== PF3D7_1332000 (Syntaxin, Qa-SNARE family) in Plasmodium falciparum [Q8IE08] ==

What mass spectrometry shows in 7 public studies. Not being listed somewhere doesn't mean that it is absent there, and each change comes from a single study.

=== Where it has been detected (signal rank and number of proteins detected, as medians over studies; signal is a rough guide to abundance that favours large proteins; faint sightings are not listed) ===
* cultured cells (Plasmodium falciparum with Homo sapiens) — no. 630 of 2500 (1 study)
* gametocytes — no. 940 of 4300 (1 study)
* asexual blood stage (Plasmodium falciparum with Homo sapiens) — no. 1900 of 5900 (1 study)
* stage V gametocytes — no. 1200 of 2300 (1 study)
* cultured cells — no. 1600 of 3800 (2 studies, 1500 to 1600)

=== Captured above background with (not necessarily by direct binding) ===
* rapalog vs no rapalog (C-terminal miniTurbo) [streptavidin pull-downs from asynchronous blood-stage Plasmodium falciparum parasites with endogenously tagged AP1 mu subunit and C-terminally fused miniTurbo]: 2.8x (n=2)
* rapalog vs no rapalog (C-terminal miniTurbo) [streptavidin pull-downs from asynchronous blood-stage Plasmodium falciparum parasites with endogenously tagged AP4 mu subunit and C-terminally fused miniTurbo]: 2.1x (n=2)
* rapalog vs no rapalog (N-terminal miniTurbo) [streptavidin pull-downs from asynchronous blood-stage Plasmodium falciparum parasites with endogenously tagged AP4 mu subunit and N-terminally fused miniTurbo]: 2.7x (n=2)
* PhIL1-BirA-GFP with biotin vs wild-type 3D7 with biotin [streptavidin pull-downs from Plasmodium falciparum PfPhIL1-BirA-GFP blood-stage parasites vs streptavidin pull-downs from Plasmodium falciparum 3D7 blood-stage parasites]: 4.4x (n=2)